josephin protein (TGGT1_229650) in Toxoplasma gondii [A0A125YQX3]

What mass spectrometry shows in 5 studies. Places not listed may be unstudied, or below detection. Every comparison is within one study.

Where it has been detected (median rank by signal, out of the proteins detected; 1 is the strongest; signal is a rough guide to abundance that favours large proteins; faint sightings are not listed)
  tachyzoites: rank 740 of 4400 (3 studies, 490 to 940)
  cultured cells: rank 690 of 2600 (1 study)

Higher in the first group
  cultured human cells | Toxoplasma gondii infection vs uninfected | quantified only in infected (n=6)